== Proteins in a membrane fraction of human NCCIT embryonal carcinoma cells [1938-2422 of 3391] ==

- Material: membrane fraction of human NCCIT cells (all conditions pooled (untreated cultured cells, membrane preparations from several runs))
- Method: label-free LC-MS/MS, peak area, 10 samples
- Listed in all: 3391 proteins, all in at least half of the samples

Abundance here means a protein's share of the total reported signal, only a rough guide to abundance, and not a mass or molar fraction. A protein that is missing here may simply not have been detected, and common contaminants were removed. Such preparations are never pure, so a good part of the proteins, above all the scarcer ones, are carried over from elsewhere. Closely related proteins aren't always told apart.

AGFG1 [P52594]: 47 ppm, found in 9 of 10; SLC39A10 [Q9ULF5]: 47 ppm, found in 8 of 10; MINK1 [Q8N4C8]: 47 ppm; TXNL1 [O43396]: 47 ppm, found in 8 of 10; SNX27 [Q96L92]: 47 ppm, found in 7 of 10; ENSA [O43768]: 47 ppm, found in 8 of 10; SUGT1 [Q9Y2Z0]: 47 ppm, found in 6 of 10; FNDC3A [Q9Y2H6]: 47 ppm, found in 9 of 10; GLA [P06280]: 47 ppm, found in 8 of 10; AHCYL2 [Q96HN2]: 47 ppm, found in 8 of 10; ORC3 [Q9UBD5]: 47 ppm, found in 8 of 10; FLT4 [P35916]: 47 ppm, found in 6 of 10; HP1BP3 [Q5SSJ5]: 47 ppm; SMARCD2 [Q92925]: 46 ppm, found in 7 of 10; TPX2 [Q9ULW0]: 46 ppm, found in 7 of 10; TRIP12 [Q14669]: 46 ppm, found in 9 of 10; UBIAD1 [Q9Y5Z9]: 46 ppm, found in 9 of 10; LRP4 [O75096]: 46 ppm, found in 7 of 10; GADD45GIP1 [Q8TAE8]: 46 ppm, found in 8 of 10; DDX52 [Q9Y2R4]: 46 ppm, found in 7 of 10; CTSA [P10619]: 46 ppm, found in 5 of 10; TACO1 [Q9BSH4]: 46 ppm, found in 9 of 10; SPTLC2 [O15270]: 46 ppm; ATP6V0A1 [Q93050]: 46 ppm, found in 7 of 10; PDZD11 [Q5EBL8]: 46 ppm, found in 8 of 10; TPR [P12270]: 46 ppm; YKT6 [O15498]: 46 ppm, found in 8 of 10; MAT2A [P31153]: 46 ppm, found in 7 of 10; HDGF [P51858]: 46 ppm, found in 7 of 10; MOB1A [Q9H8S9]: 46 ppm, found in 6 of 10.
MYEF2 [Q9P2K5]: 46 ppm, found in 7 of 10; DNAJB6 [O75190]: 46 ppm, found in 7 of 10; MRPL14 [Q6P1L8]: 46 ppm; TMBIM6 [P55061]: 46 ppm, found in 9 of 10; KIF23 [Q02241]: 46 ppm, found in 9 of 10; NKRF [O15226]: 45 ppm, found in 8 of 10; PRRC2A [P48634]: 45 ppm, found in 7 of 10; ZNF638 [Q14966]: 45 ppm, found in 8 of 10; PAFAH1B2 [P68402]: 45 ppm, found in 8 of 10; FNBP1L [Q5T0N5]: 45 ppm, found in 8 of 10; ELOVL1 [Q9BW60]: 45 ppm, found in 7 of 10; PRPF3 [O43395]: 45 ppm, found in 7 of 10; CPS1 [P31327]: 45 ppm, found in 9 of 10; LAS1L [Q9Y4W2]: 45 ppm, found in 7 of 10; YIF1B [Q5BJH7]: 45 ppm, found in 8 of 10; EXTL2 [Q9UBQ6]: 45 ppm, found in 6 of 10; GOSR2 [O14653]: 45 ppm, found in 8 of 10; ABCB6 [Q9NP58]: 45 ppm, found in 9 of 10; ITPR2 [Q14571]: 45 ppm, found in 8 of 10; DHX16 [O60231]: 45 ppm, found in 7 of 10; MMS19 [Q96T76]: 45 ppm, found in 5 of 10; DPM3 [Q9P2X0]: 45 ppm, found in 8 of 10; LRRC57 [Q8N9N7]: 45 ppm, found in 7 of 10; ROCK2 [O75116]: 45 ppm, found in 8 of 10; PSMA3 [P25788]: 45 ppm; NAA10 [P41227]: 44 ppm, found in 9 of 10; HSPA13 [P48723]: 44 ppm, found in 6 of 10; PHF5A [Q7RTV0]: 44 ppm, found in 7 of 10; SV2A [Q7L0J3]: 44 ppm, found in 7 of 10; AP3M1 [Q9Y2T2]: 44 ppm, found in 8 of 10.
PRP4K [Q13523]: 44 ppm, found in 8 of 10; RALGAPA2 [Q2PPJ7]: 44 ppm, found in 5 of 10; AHCTF1 [Q8WYP5]: 44 ppm, found in 7 of 10; NSA2 [O95478]: 44 ppm, found in 8 of 10; ATXN10 [Q9UBB4]: 44 ppm, found in 7 of 10; LLGL1 [Q15334]: 44 ppm; DMAC1 [Q96GE9]: 44 ppm, found in 7 of 10; WDR18 [Q9BV38]: 44 ppm, found in 7 of 10; CCAR1 [Q8IX12]: 44 ppm, found in 7 of 10; GRHPR [Q9UBQ7]: 44 ppm, found in 5 of 10; DSG2 [Q14126]: 44 ppm, found in 9 of 10; CTNNBL1 [Q8WYA6]: 44 ppm, found in 7 of 10; MAPRE2 [Q15555]: 44 ppm; FIGNL1 [Q6PIW4]: 44 ppm, found in 6 of 10; MRPS2 [Q9Y399]: 43 ppm; P4HA2 [O15460]: 43 ppm, found in 6 of 10; GLYR1 [Q49A26]: 43 ppm, found in 8 of 10; MRPL21 [Q7Z2W9]: 43 ppm, found in 8 of 10; EMC3 [Q9P0I2]: 43 ppm, found in 9 of 10; NECAP2 [Q9NVZ3]: 43 ppm, found in 9 of 10; FECH [P22830]: 43 ppm, found in 8 of 10; TAGLN3 [Q9UI15]: 43 ppm, found in 6 of 10; NUP188 [Q5SRE5]: 43 ppm; YTHDF3 [Q7Z739]: 43 ppm, found in 6 of 10; ILK [Q13418]: 43 ppm, found in 9 of 10; NIN [Q8N4C6]: 43 ppm, found in 6 of 10; LRP1 [Q07954]: 43 ppm, found in 6 of 10; ASAH1 [Q13510]: 43 ppm, found in 5 of 10; DEGS1 [O15121]: 43 ppm, found in 7 of 10; BZW2 [Q9Y6E2]: 43 ppm, found in 9 of 10.
CSNK1A1 [P48729]: 43 ppm; SCARB1 [Q8WTV0]: 43 ppm, found in 7 of 10; PLSCR1 [O15162]: 43 ppm, found in 5 of 10; SMCHD1 [A6NHR9]: 43 ppm, found in 8 of 10; PFAS [O15067]: 43 ppm, found in 6 of 10; TP53BP1 [Q12888]: 43 ppm, found in 8 of 10; VTA1 [Q9NP79]: 42 ppm, found in 7 of 10; PFKM [P08237]: 42 ppm, found in 8 of 10; USP48 [Q86UV5]: 42 ppm, found in 7 of 10; KGD4 [P82909]: 42 ppm, found in 6 of 10; SART3 [Q15020]: 42 ppm, found in 5 of 10; RCL1 [Q9Y2P8]: 42 ppm, found in 7 of 10; FMNL2 [Q96PY5]: 42 ppm, found in 9 of 10; NCAPH [Q15003]: 42 ppm, found in 9 of 10; IFI16 [Q16666]: 42 ppm; TBCE [Q15813]: 42 ppm, found in 7 of 10; RMDN1 [Q96DB5]: 42 ppm, found in 8 of 10; RBM28 [Q9NW13]: 42 ppm, found in 9 of 10; STX16 [O14662]: 42 ppm, found in 8 of 10; NUP160 [Q12769]: 42 ppm, found in 7 of 10; KDSR [Q06136]: 42 ppm, found in 8 of 10; RAB34 [Q9BZG1]: 42 ppm, found in 9 of 10; HTATIP2 [Q9BUP3]: 42 ppm, found in 9 of 10; PKN2 [Q16513]: 42 ppm; MRM3 [Q9HC36]: 42 ppm, found in 8 of 10; WDR1 [O75083]: 42 ppm, found in 8 of 10; STAG1 [Q8WVM7]: 42 ppm, found in 8 of 10; TIMM17B [O60830]: 42 ppm, found in 6 of 10; PTDSS2 [Q9BVG9]: 42 ppm, found in 7 of 10; NENF [Q9UMX5]: 42 ppm, found in 5 of 10.
ERVH48-1 [M5A8F1]: 42 ppm, found in 7 of 10; NOP10 [Q9NPE3]: 42 ppm, found in 7 of 10; GATAD2A [Q86YP4]: 41 ppm, found in 8 of 10; NUP50 [Q9UKX7]: 41 ppm, found in 7 of 10; MORF4L1 [Q9UBU8]: 41 ppm, found in 7 of 10; RFC3 [P40938]: 41 ppm, found in 8 of 10; PEX3 [P56589]: 41 ppm; MICOS13 [Q5XKP0]: 41 ppm, found in 5 of 10; MAGED1 [Q9Y5V3]: 41 ppm, found in 6 of 10; SUN1 [O94901]: 41 ppm; UNC45A [Q9H3U1]: 41 ppm, found in 8 of 10; GOLGA2 [Q08379]: 41 ppm, found in 9 of 10; NOC3L [Q8WTT2]: 41 ppm, found in 7 of 10; MAP2K2 [P36507]: 41 ppm, found in 6 of 10; PYGB [P11216]: 41 ppm, found in 9 of 10; DENR [O43583]: 41 ppm, found in 8 of 10; MGME1 [Q9BQP7]: 41 ppm, found in 6 of 10; SH3BGRL3 [Q9H299]: 41 ppm, found in 5 of 10; ZW10 [O43264]: 41 ppm; C11orf98 [E9PRG8]: 40 ppm, found in 7 of 10; DCTN1 [Q14203]: 40 ppm, found in 9 of 10; ZMYND8 [Q9ULU4]: 40 ppm, found in 8 of 10; MMUT [P22033]: 40 ppm, found in 8 of 10; HML-2_19q13_12b_1 [HML-2_19q13_12b_1_ORF15]: 40 ppm, found in 6 of 10; NOL7 [Q9UMY1]: 40 ppm, found in 6 of 10; SEL1L [Q9UBV2]: 40 ppm, found in 9 of 10; LEMD3 [Q9Y2U8]: 40 ppm, found in 7 of 10; PSMB6 [P28072]: 40 ppm, found in 7 of 10; MFN2 [O95140]: 40 ppm, found in 9 of 10; CLPP [Q16740]: 40 ppm, found in 7 of 10.
ITSN1 [Q15811]: 40 ppm, found in 8 of 10; PUM2 [Q8TB72]: 40 ppm, found in 7 of 10; LAMB1 [P07942]: 40 ppm, found in 7 of 10; GLO1 [Q04760]: 40 ppm, found in 8 of 10; GPR107 [Q5VW38]: 40 ppm, found in 8 of 10; MOB1B [Q7L9L4]: 40 ppm, found in 6 of 10; ATP6V1C1 [P21283]: 40 ppm, found in 9 of 10; NOLC1 [Q14978]: 40 ppm, found in 8 of 10; L1CAM [P32004]: 40 ppm, found in 6 of 10; PNPLA6 [Q8IY17]: 39 ppm, found in 8 of 10; COPS3 [Q9UNS2]: 39 ppm, found in 8 of 10; PIN4 [Q9Y237]: 39 ppm; CNNM3 [Q8NE01]: 39 ppm; PRKAR2B [P31323]: 39 ppm, found in 8 of 10; SERINC5 [Q86VE9]: 39 ppm, found in 8 of 10; PSAT1 [Q9Y617]: 39 ppm, found in 7 of 10; DSP [P15924]: 39 ppm, found in 7 of 10; PCNA [P12004]: 39 ppm, found in 8 of 10; STX4 [Q12846]: 39 ppm, found in 8 of 10; PSMB2 [P49721]: 39 ppm, found in 6 of 10; IPO9 [Q96P70]: 39 ppm, found in 6 of 10; NUP214 [P35658]: 39 ppm, found in 7 of 10; NCOA5 [Q9HCD5]: 39 ppm, found in 7 of 10; POLR2E [P19388]: 39 ppm, found in 5 of 10; TIMM10 [P62072]: 39 ppm, found in 5 of 10; SLC30A7 [Q8NEW0]: 39 ppm, found in 8 of 10; PRPF4 [O43172]: 39 ppm, found in 7 of 10; TBL3 [Q12788]: 39 ppm, found in 7 of 10; MRPS28 [Q9Y2Q9]: 39 ppm, found in 8 of 10; ATPAF1 [Q5TC12]: 39 ppm, found in 9 of 10.
ARFGEF2 [Q9Y6D5]: 39 ppm, found in 7 of 10; RIDA [P52758]: 39 ppm, found in 6 of 10; MSH3 [P20585]: 39 ppm, found in 8 of 10; RBM3 [P98179]: 38 ppm, found in 6 of 10; ESYT2 [A0FGR8]: 38 ppm, found in 8 of 10; DDX41 [Q9UJV9]: 38 ppm, found in 7 of 10; NCBP1 [Q09161]: 38 ppm, found in 7 of 10; MRPS18C [Q9Y3D5]: 38 ppm, found in 6 of 10; ADPRS [Q9NX46]: 38 ppm, found in 5 of 10; UFL1 [O94874]: 38 ppm, found in 9 of 10; CHD1 [O14646]: 38 ppm, found in 7 of 10; NFU1 [Q9UMS0]: 38 ppm, found in 5 of 10; AP1M1 [Q9BXS5]: 38 ppm, found in 7 of 10; MBD3 [O95983]: 38 ppm, found in 7 of 10; SYMPK [Q92797]: 38 ppm, found in 7 of 10; CD55 [P08174]: 38 ppm, found in 7 of 10; MAK16 [Q9BXY0]: 38 ppm, found in 7 of 10; BCKDHB [P21953]: 38 ppm, found in 6 of 10; DCTN2 [Q13561]: 38 ppm, found in 8 of 10; PISD [Q9UG56]: 38 ppm; PRKACB [P22694]: 38 ppm, found in 7 of 10; SRPK1 [Q96SB4]: 38 ppm, found in 7 of 10; ARHGEF18 [Q6ZSZ5]: 37 ppm, found in 7 of 10; SCARB2 [Q14108]: 37 ppm, found in 8 of 10; DNAJC16 [Q9Y2G8]: 37 ppm, found in 7 of 10; LSR [Q86X29]: 37 ppm, found in 8 of 10; SYNE2 [Q8WXH0]: 37 ppm, found in 9 of 10; GOLPH3 [Q9H4A6]: 37 ppm; SENP3 [Q9H4L4]: 37 ppm, found in 7 of 10; LARS2 [Q15031]: 37 ppm.
KIAA0319L [Q8IZA0]: 37 ppm, found in 7 of 10; NECTIN2 [Q92692]: 37 ppm, found in 8 of 10; ARPP19 [P56211]: 37 ppm, found in 8 of 10; PLAA [Q9Y263]: 37 ppm, found in 5 of 10; GPS1 [Q13098]: 37 ppm, found in 7 of 10; RAB9A [P51151]: 37 ppm, found in 9 of 10; DHRS1 [Q96LJ7]: 37 ppm, found in 7 of 10; MTFP1 [Q9UDX5]: 37 ppm, found in 9 of 10; GOLT1B [Q9Y3E0]: 37 ppm, found in 9 of 10; PMVK [Q15126]: 37 ppm, found in 6 of 10; PWP2 [Q15269]: 37 ppm, found in 7 of 10; SDHC [Q99643]: 37 ppm, found in 7 of 10; SIN3A [Q96ST3]: 37 ppm, found in 7 of 10; AFG2A [Q8NB90]: 36 ppm, found in 8 of 10; NCAPG [Q9BPX3]: 36 ppm; MAN2A1 [Q16706]: 36 ppm, found in 9 of 10; ARID3A [Q99856]: 36 ppm, found in 8 of 10; PIP4K2A [P48426]: 36 ppm, found in 8 of 10; PDLIM5 [Q96HC4]: 36 ppm; MTIF2 [P46199]: 36 ppm, found in 7 of 10; PRMT1 [Q99873]: 36 ppm, found in 7 of 10; WDR3 [Q9UNX4]: 36 ppm, found in 7 of 10; CDC73 [Q6P1J9]: 36 ppm, found in 8 of 10; COA7 [Q96BR5]: 36 ppm, found in 7 of 10; MINPP1 [Q9UNW1]: 36 ppm, found in 6 of 10; LAMTOR2 [Q9Y2Q5]: 36 ppm, found in 8 of 10; ADGRL2 [O95490]: 36 ppm, found in 7 of 10; ST13 [P50502]: 36 ppm, found in 6 of 10; BLM [P54132]: 36 ppm, found in 6 of 10; C6orf120 [Q7Z4R8]: 36 ppm, found in 6 of 10.
VPS4A [Q9UN37]: 36 ppm, found in 7 of 10; YTHDF1 [Q9BYJ9]: 36 ppm, found in 6 of 10; BCAS2 [O75934]: 36 ppm, found in 6 of 10; ABCD1 [P33897]: 36 ppm, found in 7 of 10; CLASP2 [O75122]: 36 ppm, found in 9 of 10; NDUFA11 [Q86Y39]: 35 ppm, found in 7 of 10; MAD2L2 [Q9UI95]: 35 ppm, found in 6 of 10; LYAR [Q9NX58]: 35 ppm, found in 8 of 10; SRSF2 [Q01130]: 35 ppm, found in 6 of 10; PSMB1 [P20618]: 35 ppm, found in 7 of 10; NUP58 [Q9BVL2]: 35 ppm; GAA [P10253]: 35 ppm, found in 8 of 10; CCDC134 [Q9H6E4]: 35 ppm, found in 6 of 10; PARN [O95453]: 35 ppm, found in 7 of 10; CUL4A [Q13619]: 35 ppm, found in 9 of 10; ABI2 [Q9NYB9]: 35 ppm, found in 8 of 10; GTF2F2 [P13984]: 35 ppm, found in 9 of 10; DIDO1 [Q9BTC0]: 35 ppm, found in 7 of 10; MRPL32 [Q9BYC8]: 35 ppm, found in 7 of 10; ZC3H14 [Q6PJT7]: 35 ppm, found in 7 of 10; SLC27A4 [Q6P1M0]: 35 ppm, found in 8 of 10; MRPL51 [Q4U2R6]: 35 ppm, found in 6 of 10; VBP1 [P61758]: 35 ppm, found in 7 of 10; XRCC1 [P18887]: 35 ppm, found in 7 of 10; ZC3H11A [O75152]: 35 ppm, found in 6 of 10; AURKB [Q96GD4]: 35 ppm, found in 7 of 10; ELOA [Q14241]: 35 ppm, found in 7 of 10; ARRB1 [P49407]: 35 ppm, found in 7 of 10; GTF3C3 [Q9Y5Q9]: 35 ppm, found in 8 of 10; DDB1 [Q16531]: 34 ppm, found in 9 of 10.
QDPR [P09417]: 34 ppm, found in 7 of 10; SALL1 [Q9NSC2]: 34 ppm, found in 6 of 10; PRKACA [P17612]: 34 ppm, found in 7 of 10; SPRY4 [Q9C004]: 34 ppm, found in 7 of 10; NIPBL [Q6KC79]: 34 ppm, found in 8 of 10; DNAJC13 [O75165]: 34 ppm, found in 8 of 10; CNOT9 [Q92600]: 34 ppm, found in 8 of 10; YIPF5 [Q969M3]: 34 ppm, found in 6 of 10; ADD1 [P35611]: 34 ppm, found in 9 of 10; ZFPL1 [O95159]: 34 ppm, found in 8 of 10; RNASET2 [O00584]: 34 ppm, found in 5 of 10; DHX29 [Q7Z478]: 34 ppm; CMPK1 [P30085]: 34 ppm, found in 7 of 10; TMX3 [Q96JJ7]: 34 ppm, found in 8 of 10; RBM27 [Q9P2N5]: 34 ppm, found in 8 of 10; CAB39 [Q9Y376]: 34 ppm, found in 8 of 10; MRPL58 [Q14197]: 34 ppm, found in 8 of 10; SEC24A [O95486]: 34 ppm, found in 9 of 10; YIPF6 [Q96EC8]: 34 ppm, found in 7 of 10; STX6 [O43752]: 34 ppm, found in 9 of 10; PCYT1A [P49585]: 34 ppm; CCDC124 [Q96CT7]: 34 ppm, found in 9 of 10; ARHGEF16 [Q5VV41]: 34 ppm, found in 7 of 10; SRI [P30626]: 34 ppm, found in 6 of 10; LUZP1 [Q86V48]: 34 ppm, found in 9 of 10; RPRD1B [Q9NQG5]: 34 ppm, found in 8 of 10; MRPL55 [Q7Z7F7]: 34 ppm, found in 7 of 10; NDRG3 [Q9UGV2]: 34 ppm, found in 8 of 10; NUP85 [Q9BW27]: 33 ppm, found in 8 of 10; CLUH [O75153]: 33 ppm, found in 5 of 10.
IER3IP1 [Q9Y5U9]: 33 ppm, found in 6 of 10; IFITM3 [Q01628]: 33 ppm, found in 5 of 10; ROCK1 [Q13464]: 33 ppm, found in 8 of 10; SRM [P19623]: 33 ppm, found in 6 of 10; GOLPH3L [Q9H4A5]: 33 ppm, found in 6 of 10; RPS6KA1 [Q15418]: 33 ppm, found in 7 of 10; SOX21 [Q9Y651]: 33 ppm, found in 6 of 10; MYO6 [Q9UM54]: 33 ppm, found in 9 of 10; CD44 [P16070]: 33 ppm, found in 7 of 10; SRRM2 [Q9UQ35]: 33 ppm, found in 6 of 10; MRS2 [Q9HD23]: 33 ppm, found in 7 of 10; LYRM7 [Q5U5X0]: 33 ppm, found in 7 of 10; CERT1 [Q9Y5P4]: 33 ppm, found in 7 of 10; CD320 [Q9NPF0]: 33 ppm, found in 5 of 10; SALL3 [Q9BXA9]: 33 ppm, found in 6 of 10; GTF3C2 [Q8WUA4]: 33 ppm, found in 7 of 10; ZFR [Q96KR1]: 33 ppm, found in 7 of 10; CSTB [P04080]: 33 ppm, found in 6 of 10; RAB23 [Q9ULC3]: 33 ppm, found in 7 of 10; DPF2 [Q92785]: 33 ppm, found in 6 of 10; DHODH [Q02127]: 33 ppm; PEX11B [O96011]: 33 ppm, found in 9 of 10; GXYLT1 [Q4G148]: 33 ppm, found in 8 of 10; ADD2 [P35612]: 32 ppm, found in 7 of 10; MRPS26 [Q9BYN8]: 32 ppm, found in 8 of 10; RCN3 [Q96D15]: 32 ppm, found in 6 of 10; EIF2B2 [P49770]: 32 ppm, found in 8 of 10; SRBD1 [Q8N5C6]: 32 ppm, found in 7 of 10; ACOT13 [Q9NPJ3]: 32 ppm, found in 6 of 10; CAPG [P40121]: 32 ppm, found in 5 of 10.
UFD1 [Q92890]: 32 ppm, found in 8 of 10; GPAA1 [O43292]: 32 ppm, found in 8 of 10; POLR2A [P24928]: 32 ppm, found in 8 of 10; TTLL12 [Q14166]: 32 ppm, found in 6 of 10; DDX56 [Q9NY93]: 32 ppm; STAM [Q92783]: 32 ppm; UBE2G2 [P60604]: 32 ppm, found in 6 of 10; AP3S1 [Q92572]: 32 ppm; ZYX [Q15942]: 32 ppm, found in 8 of 10; CDS2 [O95674]: 32 ppm, found in 5 of 10; ST6GAL1 [P15907]: 32 ppm, found in 7 of 10; STMN1 [P16949]: 32 ppm, found in 9 of 10; UQCR10 [Q9UDW1]: 32 ppm, found in 6 of 10; LARP4 [Q71RC2]: 32 ppm, found in 7 of 10; KIDINS220 [Q9ULH0]: 32 ppm, found in 8 of 10; LGALS3BP [Q08380]: 32 ppm, found in 8 of 10; MECR [Q9BV79]: 32 ppm, found in 9 of 10; NVL [O15381]: 32 ppm, found in 8 of 10; PPOX [P50336]: 31 ppm, found in 8 of 10; PSMB5 [P28074]: 31 ppm, found in 6 of 10; GEMIN5 [Q8TEQ6]: 31 ppm, found in 7 of 10; OSBP [P22059]: 31 ppm, found in 7 of 10; MPV17 [P39210]: 31 ppm, found in 6 of 10; ANAPC7 [Q9UJX3]: 31 ppm, found in 8 of 10; GRWD1 [Q9BQ67]: 31 ppm, found in 5 of 10; NES [P48681]: 31 ppm, found in 5 of 10; CPNE3 [O75131]: 31 ppm, found in 6 of 10; GFM2 [Q969S9]: 31 ppm, found in 9 of 10; ITPA [Q9BY32]: 31 ppm, found in 6 of 10; PGLS [O95336]: 31 ppm, found in 6 of 10.
ARMCX3 [Q9UH62]: 31 ppm, found in 8 of 10; RBM22 [Q9NW64]: 31 ppm, found in 6 of 10; DNAJC7 [Q99615]: 31 ppm, found in 8 of 10; NOSIP [Q9Y314]: 31 ppm; PIP4K2C [Q8TBX8]: 31 ppm, found in 7 of 10; SELENOI [Q9C0D9]: 31 ppm, found in 7 of 10; PTPN11 [Q06124]: 31 ppm, found in 5 of 10; MYCBP [Q99417]: 31 ppm, found in 8 of 10; NOL10 [Q9BSC4]: 31 ppm, found in 6 of 10; BDH1 [Q02338]: 31 ppm, found in 6 of 10; CD200 [P41217]: 31 ppm, found in 5 of 10; SCAF4 [O95104]: 31 ppm, found in 5 of 10; VPS29 [Q9UBQ0]: 30 ppm, found in 6 of 10; EMG1 [Q92979]: 30 ppm, found in 6 of 10; WDR5 [P61964]: 30 ppm, found in 7 of 10; COPS2 [P61201]: 30 ppm, found in 5 of 10; ANP32A [P39687]: 30 ppm, found in 7 of 10; PGM1 [P36871]: 30 ppm, found in 7 of 10; AP3M2 [P53677]: 30 ppm, found in 8 of 10; PYM1 [Q9BRP8]: 30 ppm, found in 9 of 10; ARMC6 [Q6NXE6]: 30 ppm, found in 7 of 10; CSNK1G3 [Q9Y6M4]: 30 ppm, found in 7 of 10; SF3B5 [Q9BWJ5]: 30 ppm, found in 5 of 10; STX8 [Q9UNK0]: 30 ppm, found in 8 of 10; HSPA14 [Q0VDF9]: 30 ppm, found in 8 of 10; CASK [O14936]: 30 ppm, found in 8 of 10; NPEPPS [P55786]: 30 ppm, found in 9 of 10; DNAJB12 [Q9NXW2]: 30 ppm, found in 8 of 10; RFC1 [P35251]: 30 ppm; MRPS12 [O15235]: 30 ppm, found in 5 of 10.
VPS4B [O75351]: 30 ppm, found in 6 of 10; RAB3GAP2 [Q9H2M9]: 30 ppm, found in 8 of 10; BCKDHA [P12694]: 30 ppm, found in 6 of 10; NUP153 [P49790]: 30 ppm, found in 7 of 10; SWAP70 [Q9UH65]: 30 ppm, found in 9 of 10; RETSAT [Q6NUM9]: 30 ppm, found in 8 of 10; GLMN [Q92990]: 30 ppm, found in 6 of 10; UBP1 [Q9NZI7]: 30 ppm, found in 7 of 10; CNDP2 [Q96KP4]: 30 ppm, found in 6 of 10; MPC2 [O95563]: 30 ppm, found in 8 of 10; GTF3C5 [Q9Y5Q8]: 30 ppm, found in 7 of 10; SARS2 [Q9NP81]: 30 ppm, found in 6 of 10; TMA7 [Q9Y2S6]: 30 ppm, found in 6 of 10; RHEB [Q15382]: 30 ppm, found in 8 of 10; DHRS4 [Q9BTZ2]: 30 ppm, found in 6 of 10; THOC1 [Q96FV9]: 30 ppm, found in 7 of 10; FARS2 [O95363]: 29 ppm, found in 9 of 10; OGA [O60502]: 29 ppm, found in 6 of 10; TWF1 [Q12792]: 29 ppm, found in 8 of 10; TMEM126A [Q9H061]: 29 ppm, found in 8 of 10; HTRA2 [O43464]: 29 ppm, found in 6 of 10; POGLUT1 [Q8NBL1]: 29 ppm, found in 7 of 10; AGTRAP [Q6RW13]: 29 ppm, found in 5 of 10; RPS6KA3 [P51812]: 29 ppm, found in 6 of 10; WARS2 [Q9UGM6]: 29 ppm, found in 6 of 10; RNH1 [P13489]: 29 ppm, found in 6 of 10; PARL [Q9H300]: 29 ppm, found in 9 of 10; EIF4B [P23588]: 29 ppm, found in 8 of 10; GATAD2B [Q8WXI9]: 29 ppm, found in 8 of 10; RTCA [O00442]: 29 ppm, found in 9 of 10.
HMGN5 [P82970]: 29 ppm, found in 6 of 10; BTAF1 [O14981]: 29 ppm, found in 8 of 10; TIPRL [O75663]: 29 ppm, found in 6 of 10; TMEM201 [Q5SNT2]: 29 ppm, found in 8 of 10; TMEM70 [Q9BUB7]: 29 ppm, found in 6 of 10; GSTK1 [Q9Y2Q3]: 29 ppm, found in 7 of 10; CSNK2A2 [P19784]: 28 ppm, found in 7 of 10; PSMD10 [O75832]: 28 ppm, found in 8 of 10; HMOX1 [P09601]: 28 ppm, found in 9 of 10; ARFGEF1 [Q9Y6D6]: 28 ppm, found in 7 of 10; TRMT61B [Q9BVS5]: 28 ppm, found in 9 of 10; MARK2 [Q7KZI7]: 28 ppm, found in 6 of 10; LRRC8A [Q8IWT6]: 28 ppm, found in 8 of 10; SMIM20 [Q8N5G0]: 28 ppm, found in 5 of 10; EPHA2 [P29317]: 28 ppm, found in 7 of 10; POGZ [Q7Z3K3]: 28 ppm, found in 7 of 10; ATP8A2 [Q9NTI2]: 28 ppm, found in 6 of 10; TTF2 [Q9UNY4]: 28 ppm, found in 9 of 10; GTF3C4 [Q9UKN8]: 28 ppm, found in 7 of 10; NOP53 [Q9NZM5]: 28 ppm, found in 7 of 10; SLC7A11 [Q9UPY5]: 28 ppm, found in 8 of 10; GOLM2 [Q6P4E1]: 28 ppm, found in 7 of 10; FUCA1 [P04066]: 28 ppm, found in 5 of 10; VTI1B [Q9UEU0]: 28 ppm, found in 8 of 10; FUNDC2 [Q9BWH2]: 28 ppm, found in 6 of 10; AQR [O60306]: 28 ppm, found in 7 of 10; ASH2L [Q9UBL3]: 28 ppm, found in 7 of 10; TMEM167A [Q8TBQ9]: 28 ppm, found in 7 of 10; EDC4 [Q6P2E9]: 27 ppm, found in 7 of 10; MAN2B1 [O00754]: 27 ppm, found in 6 of 10.
MAN1B1 [Q9UKM7]: 27 ppm, found in 9 of 10; SH3PXD2B [A1X283]: 27 ppm, found in 7 of 10; SPNS1 [Q9H2V7]: 27 ppm, found in 8 of 10; PYGL [P06737]: 27 ppm, found in 7 of 10; TRIM33 [Q9UPN9]: 27 ppm, found in 7 of 10; UBE2O [Q9C0C9]: 27 ppm, found in 5 of 10; MUL1 [Q969V5]: 27 ppm, found in 7 of 10; LONP2 [Q86WA8]: 27 ppm, found in 9 of 10; VPS25 [Q9BRG1]: 27 ppm, found in 8 of 10; CMC1 [Q7Z7K0]: 27 ppm, found in 7 of 10; ARFGAP1 [Q8N6T3]: 27 ppm, found in 8 of 10; CHMP4B [Q9H444]: 27 ppm, found in 7 of 10; EXOC2 [Q96KP1]: 27 ppm; CSNK1G2 [P78368]: 27 ppm, found in 7 of 10; PDK1 [Q15118]: 27 ppm, found in 5 of 10; DERL1 [Q9BUN8]: 27 ppm, found in 5 of 10; DNAJB4 [Q9UDY4]: 27 ppm, found in 6 of 10; RNPS1 [Q15287]: 27 ppm, found in 8 of 10; GBF1 [Q92538]: 27 ppm; ABCF3 [Q9NUQ8]: 27 ppm, found in 9 of 10; GORASP2 [Q9H8Y8]: 27 ppm, found in 6 of 10; AP1S2 [P56377]: 27 ppm, found in 6 of 10; THOC5 [Q13769]: 27 ppm, found in 6 of 10; RRM1 [P23921]: 27 ppm, found in 8 of 10; CDV3 [Q9UKY7]: 27 ppm, found in 7 of 10; CACHD1 [Q5VU97]: 27 ppm, found in 6 of 10; UPF2 [Q9HAU5]: 26 ppm, found in 7 of 10; TMEM14C [Q9P0S9]: 26 ppm, found in 6 of 10; FRG1 [Q14331]: 26 ppm, found in 6 of 10; WDFY1 [Q8IWB7]: 26 ppm, found in 7 of 10.
EIF1AX [P47813]: 26 ppm, found in 6 of 10; ARPC5 [O15511]: 26 ppm, found in 7 of 10; PLBD2 [Q8NHP8]: 26 ppm, found in 6 of 10; PPFIBP1 [Q86W92]: 26 ppm, found in 8 of 10; ACBD3 [Q9H3P7]: 26 ppm, found in 7 of 10.